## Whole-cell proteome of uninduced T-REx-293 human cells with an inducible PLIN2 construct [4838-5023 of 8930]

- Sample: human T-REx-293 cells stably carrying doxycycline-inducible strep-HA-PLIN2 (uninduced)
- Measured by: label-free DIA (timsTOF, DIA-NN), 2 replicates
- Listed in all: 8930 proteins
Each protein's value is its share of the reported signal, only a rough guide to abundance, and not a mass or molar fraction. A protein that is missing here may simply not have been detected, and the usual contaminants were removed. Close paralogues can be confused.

| Rank | Gene | Description | Amount (ppm) |
| --- | --- | --- | --- |
| 4838 | ZCCHC10 | Zinc finger CCHC domain-containing protein 10 | 27 |
| 4839 | NEDD4L | E3 ubiquitin-protein ligase NEDD4-like | 27 |
| 4840 | MED22 | Mediator of RNA polymerase II transcription subunit 22 | 27 |
| 4841 | DDAH2 | Putative hydrolase DDAH2 | 27 |
| 4842 | TAP1 | Antigen peptide transporter 1 | 27 |
| 4843 | MAN2A1 | Alpha-mannosidase 2 | 27 |
| 4844 | KIF18B | Kinesin-like protein KIF18B | 27 |
| 4845 | APOE | Apolipoprotein E | 27 |
| 4846 | TCF20 | Transcription factor 20 | 27 |
| 4847 | IPO13 | Importin-13 | 27 |
| 4848 | RAB24 | Ras-related protein Rab-24 | 27 |
| 4849 | HSPB1 | Heat shock protein beta-1 | 27 |
| 4850 | ZHX2 | Zinc fingers and homeoboxes protein 2 | 27 |
| 4851 | PPFIBP1 | Liprin-beta-1 | 27 |
| 4852 | CCNL1 | Cyclin-L1 | 27 |
| 4853 | FBXO7 | F-box only protein 7 | 27 |
| 4854 | HSP90AA4P | Putative heat shock protein HSP 90-alpha A4 | 27 |
| 4855 | NPC2 | NPC intracellular cholesterol transporter 2 | 27 |
| 4856 | CCDC138 | Coiled-coil domain-containing protein 138 | 27 |
| 4857 | SPRY4 | Protein sprouty homolog 4 | 27 |
| 4858 | CIAO2A | Cytosolic iron-sulfur assembly component 2A | 27 |
| 4859 | EFHD1 | EF-hand domain-containing protein D1 | 27 |
| 4860 | CARNMT1 | Carnosine N-methyltransferase | 27 |
| 4861 | UBXN8 | UBX domain-containing protein 8 | 27 |
| 4862 | NPTX1 | Neuronal pentraxin-1 | 27 |
| 4863 | TTC38 | Tetratricopeptide repeat protein 38 | 27 |
| 4864 | EML1 | Echinoderm microtubule-associated protein-like 1 | 27 |
| 4865 | CRTAP | Cartilage-associated protein | 27 |
| 4866 | ESRRA | Steroid hormone receptor ERR1 | 27 |
| 4867 | NADK | NAD kinase | 27 |
| 4868 | MFSD5 | Molybdate-anion transporter | 27 |
| 4869 | PPP3CB | Serine/threonine-protein phosphatase 2B catalytic subunit beta isoform | 27 |
| 4870 | CLASRP | CLK4-associating serine/arginine rich protein | 27 |
| 4871 | NKX2-4 | Homeobox protein Nkx-2.4 | 27 |
| 4872 | COG5 | Conserved oligomeric Golgi complex subunit 5 | 27 |
| 4873 | CDCA7L | Cell division cycle-associated 7-like protein | 27 |
| 4874 | NOPCHAP1 | NOP protein chaperone 1 | 27 |
| 4875 | KMT2D | Histone-lysine N-methyltransferase 2D | 27 |
| 4876 | LAGE3 | EKC/KEOPS complex subunit LAGE3 | 27 |
| 4877 | NAGA | Alpha-N-acetylgalactosaminidase | 27 |
| 4878 | SLC35B1 | Solute carrier family 35 member B1 | 27 |
| 4879 | ATF7 | Cyclic AMP-dependent transcription factor ATF-7 | 27 |
| 4880 | NSUN4 | 5-cytosine rRNA methyltransferase NSUN4 | 27 |
| 4881 | KIF1B | Kinesin-like protein KIF1B | 27 |
| 4882 | MTMR14 | Phosphatidylinositol-3,5-bisphosphate 3-phosphatase MTMR14 | 27 |
| 4883 | UTP23 | rRNA-processing protein UTP23 homolog | 27 |
| 4884 | AMZ2 | Archaemetzincin-2 | 27 |
| 4885 | ZNHIT6 | Box C/D snoRNA protein 1 | 27 |
| 4886 | RRM2B | Ribonucleoside-diphosphate reductase subunit M2 B | 27 |
| 4887 | CELF2 | CUGBP Elav-like family member 2 | 27 |
| 4888 | TRAPPC13 | Trafficking protein particle complex subunit 13 | 27 |
| 4889 | PLXNA1 | Plexin-A1 | 27 |
| 4890 | CFAP36 | Cilia- and flagella-associated protein 36 | 27 |
| 4891 | SAPCD2 | Suppressor APC domain-containing protein 2 | 27 |
| 4892 | PDZD8 | PDZ domain-containing protein 8 | 27 |
| 4893 | MIB1 | E3 ubiquitin-protein ligase MIB1 | 27 |
| 4894 | COL1A1 | Collagen alpha-1(I) chain | 27 |
| 4895 | SHKBP1 | SH3KBP1-binding protein 1 | 27 |
| 4896 | PSME4 | Proteasome activator complex subunit 4 | 27 |
| 4897 | KMT2A | Histone-lysine N-methyltransferase 2A | 27 |
| 4898 | NFAT5 | Nuclear factor of activated T-cells 5 | 27 |
| 4899 | DUS1L | tRNA-dihydrouridine(16/17) synthase [NAD(P)(+)]-like | 27 |
| 4900 | DNAAF10 | Dynein axonemal assembly factor 10 | 27 |
| 4901 | TCF25 | Ribosome quality control complex subunit TCF25 | 27 |
| 4902 | MED14 | Mediator of RNA polymerase II transcription subunit 14 | 27 |
| 4903 | AP4E1 | AP-4 complex subunit epsilon-1 | 27 |
| 4904 | HERC5 | E3 ISG15--protein ligase HERC5 | 27 |
| 4905 | LRRC57 | Leucine-rich repeat-containing protein 57 | 27 |
| 4906 | TXNDC15 | Thioredoxin domain-containing protein 15 | 27 |
| 4907 | VPS36 | Vacuolar protein-sorting-associated protein 36 | 27 |
| 4908 | NCK2 | Cytoplasmic protein NCK2 | 27 |
| 4909 | IKBKB | Inhibitor of nuclear factor kappa-B kinase subunit beta | 27 |
| 4910 | SLC30A6 | Zinc transporter 6 | 27 |
| 4911 | SLAIN1 | SLAIN motif-containing protein 1 | 27 |
| 4912 | PTDSS2 | Phosphatidylserine synthase 2 | 27 |
| 4913 | FAM120A2P/FAM120A | Putative uncharacterized protein FAM120A2P | 27 |
| 4914 | CAAP1 | Caspase activity and apoptosis inhibitor 1 | 27 |
| 4915 | GBE1 | 1,4-alpha-glucan-branching enzyme | 27 |
| 4916 | TYW3 | tRNA wybutosine-synthesizing protein 3 homolog | 27 |
| 4917 | DERL2 | Derlin-2 | 27 |
| 4918 | HTT | Huntingtin | 27 |
| 4919 | DCAF16 | DDB1- and CUL4-associated factor 16 | 27 |
| 4920 | GPAT3 | Glycerol-3-phosphate acyltransferase 3 | 27 |
| 4921 | COX7C | Cytochrome c oxidase subunit 7C, mitochondrial | 27 |
| 4922 | POGLUT1 | Protein O-glucosyltransferase 1 | 27 |
| 4923 | SLC25A33 | Solute carrier family 25 member 33 | 27 |
| 4924 | PARP4 | Protein mono-ADP-ribosyltransferase PARP4 | 27 |
| 4925 | ZBTB33 | Transcriptional regulator Kaiso | 27 |
| 4926 | KAT6A | Histone acetyltransferase KAT6A | 27 |
| 4927 | GTPBP2 | GTP-binding protein 2 | 27 |
| 4928 | WFS1 | Wolframin | 27 |
| 4929 | ALG11 | GDP-Man:Man(3)GlcNAc(2)-PP-Dol alpha-1,2-mannosyltransferase | 27 |
| 4930 | ARFGAP3 | ADP-ribosylation factor GTPase-activating protein 3 | 27 |
| 4931 | TMEM19 | Transmembrane protein 19 | 27 |
| 4932 | RIOX2 | Ribosomal oxygenase 2 | 27 |
| 4933 | ATAD2B | ATPase family AAA domain-containing protein 2B | 27 |
| 4934 | UBAC1 | Ubiquitin-associated domain-containing protein 1 | 27 |
| 4935 | ATE1 | Arginyl-tRNA--protein transferase 1 | 27 |
| 4936 | LRCH2 | Leucine-rich repeat and calponin homology domain-containing protein 2 | 27 |
| 4937 | SBF2 | Myotubularin-related protein 13 | 27 |
| 4938 | BNIP2 | BCL2/adenovirus E1B 19 kDa protein-interacting protein 2 | 27 |
| 4939 | GARRE1 | Granule associated Rac and RHOG effector protein 1 | 27 |
| 4940 | MLST8 | Target of rapamycin complex subunit LST8 | 27 |
| 4941 | EDEM3 | ER degradation-enhancing alpha-mannosidase-like protein 3 | 26 |
| 4942 | VPS72 | Vacuolar protein sorting-associated protein 72 homolog | 26 |
| 4943 | AKT1 | RAC-alpha serine/threonine-protein kinase | 26 |
| 4944 | PLA2G4B | Cytosolic phospholipase A2 beta | 26 |
| 4945 | SKA1 | SKA complex subunit 1 | 26 |
| 4946 | LSM5 | U6 snRNA-associated Sm-like protein LSm5 | 26 |
| 4947 | DCP1B | mRNA-decapping enzyme 1B | 26 |
| 4948 | RAB4B | Ras-related protein Rab-4B | 26 |
| 4949 | OVCA2 | Esterase OVCA2 | 26 |
| 4950 | NSUN5 | 28S rRNA (cytosine-C(5))-methyltransferase | 26 |
| 4951 | TTC5 | Tetratricopeptide repeat protein 5 | 26 |
| 4952 | AEBP2 | Zinc finger protein AEBP2 | 26 |
| 4953 | UBR1 | E3 ubiquitin-protein ligase UBR1 | 26 |
| 4954 | CLSPN | Claspin | 26 |
| 4955 | RGPD5 | RANBP2-like and GRIP domain-containing protein 5/6 | 26 |
| 4956 | ITGAV | Integrin alpha-V | 26 |
| 4957 | DENND10 | DENN domain-containing protein 10 | 26 |
| 4958 | PSTPIP2 | Proline-serine-threonine phosphatase-interacting protein 2 | 26 |
| 4959 | CHST14 | Carbohydrate sulfotransferase 14 | 26 |
| 4960 | TXNDC16 | Thioredoxin domain-containing protein 16 | 26 |
| 4961 | ARHGAP5 | Rho GTPase-activating protein 5 | 26 |
| 4962 | TBC1D5 | TBC1 domain family member 5 | 26 |
| 4963 | TRAPPC8 | Trafficking protein particle complex subunit 8 | 26 |
| 4964 | KIDINS220 | Kinase D-interacting substrate of 220 kDa | 26 |
| 4965 | HSD17B7 | 3-keto-steroid reductase/17-beta-hydroxysteroid dehydrogenase 7 | 26 |
| 4966 | RANBP6 | Ran-binding protein 6 | 26 |
| 4967 | HCFC2 | Host cell factor 2 | 26 |
| 4968 | PTPN14 | Tyrosine-protein phosphatase non-receptor type 14 | 26 |
| 4969 | TRIM65 | E3 ubiquitin-protein ligase TRIM65 | 26 |
| 4970 | ABL2 | Tyrosine-protein kinase ABL2 | 26 |
| 4971 | SPIN1 | Spindlin-1 | 26 |
| 4972 | MAP3K7 | Mitogen-activated protein kinase kinase kinase 7 | 26 |
| 4973 | SIPA1L3 | Signal-induced proliferation-associated 1-like protein 3 | 26 |
| 4974 | ARNT | Aryl hydrocarbon receptor nuclear translocator | 26 |
| 4975 | CCDC117 | Coiled-coil domain-containing protein 117 | 26 |
| 4976 | TEDC1 | Tubulin epsilon and delta complex protein 1 | 26 |
| 4977 | GTF2H4 | General transcription factor IIH subunit 4 | 26 |
| 4978 | ARPIN | Arpin | 26 |
| 4979 | COX18 | Cytochrome c oxidase assembly protein COX18, mitochondrial | 26 |
| 4980 | ULBP2 | UL16-binding protein 2 | 26 |
| 4981 | FARS2 | Phenylalanine--tRNA ligase, mitochondrial | 26 |
| 4982 | CSNK1G2/CSNK1G1/CSNK1G3 | Casein kinase I isoform gamma-2 | 26 |
| 4983 | ACY1 | Aminoacylase-1 | 26 |
| 4984 | NRGN | Neurogranin | 26 |
| 4985 | ZNF444 | Zinc finger protein 444 | 26 |
| 4986 | PDK1 | [Pyruvate dehydrogenase (acetyl-transferring)] kinase isozyme 1, mitochondrial | 26 |
| 4987 | DNA2 | DNA replication ATP-dependent helicase/nuclease DNA2 | 26 |
| 4988 | NR2C2AP | Nuclear receptor 2C2-associated protein | 26 |
| 4989 | PHF2 | Lysine-specific demethylase PHF2 | 26 |
| 4990 | KCMF1 | E3 ubiquitin-protein ligase KCMF1 | 26 |
| 4991 | PAN2 | PAN2-PAN3 deadenylation complex catalytic subunit PAN2 | 26 |
| 4992 | HDAC8 | Histone deacetylase 8 | 26 |
| 4993 | LSM7 | U6 snRNA-associated Sm-like protein LSm7 | 26 |
| 4994 | SEC24D | Protein transport protein Sec24D | 26 |
| 4995 | PCF11 | Pre-mRNA cleavage complex 2 protein Pcf11 | 26 |
| 4996 | CEP135 | Centrosomal protein of 135 kDa | 26 |
| 4997 | OSGEPL1 | tRNA N6-adenosine threonylcarbamoyltransferase, mitochondrial | 26 |
| 4998 | PRUNE1 | Exopolyphosphatase PRUNE1 | 26 |
| 4999 | SRSF8 | Serine/arginine-rich splicing factor 8 | 26 |
| 5000 | TLE5 | TLE family member 5 | 26 |
| 5001 | ANXA3 | Annexin A3 | 26 |
| 5002 | TASOR2 | Protein TASOR 2 | 26 |
| 5003 | MOCS2 | Molybdopterin synthase catalytic subunit | 26 |
| 5004 | PALM2AKAP2 | PALM2-AKAP2 fusion protein | 26 |
| 5005 | CBX6 | Chromobox protein homolog 6 | 26 |
| 5006 | POLR2L | DNA-directed RNA polymerases I, II, and III subunit RPABC5 | 26 |
| 5007 | DYNC2I2 | Cytoplasmic dynein 2 intermediate chain 2 | 26 |
| 5008 | ITM2C | Integral membrane protein 2C | 26 |
| 5009 | RPS6KB2 | Ribosomal protein S6 kinase beta-2 | 26 |
| 5010 | RMND5A | E3 ubiquitin-protein transferase RMND5A | 26 |
| 5011 | NR3C1 | Glucocorticoid receptor | 26 |
| 5012 | HDGFL3 | Hepatoma-derived growth factor-related protein 3 | 26 |
| 5013 | MAP2K6 | Dual specificity mitogen-activated protein kinase kinase 6 | 26 |
| 5014 | LETMD1 | LETM1 domain-containing protein 1 | 26 |
| 5015 | VMA22 | Vacuolar ATPase assembly protein VMA22 | 26 |
| 5016 | EXOG | Nuclease EXOG, mitochondrial | 26 |
| 5017 | GTF2E2 | Transcription initiation factor IIE subunit beta | 26 |
| 5018 | TMEM179B | Transmembrane protein 179B | 26 |
| 5019 | CCNL2 | Cyclin-L2 | 26 |
| 5020 | TAF6 | Transcription initiation factor TFIID subunit 6 | 26 |
| 5021 | KCTD1 | BTB/POZ domain-containing protein KCTD1 | 26 |
| 5022 | USP12/USP46 | Ubiquitin carboxyl-terminal hydrolase 12 | 26 |
| 5023 | PCCB | Propionyl-CoA carboxylase beta chain, mitochondrial | 26 |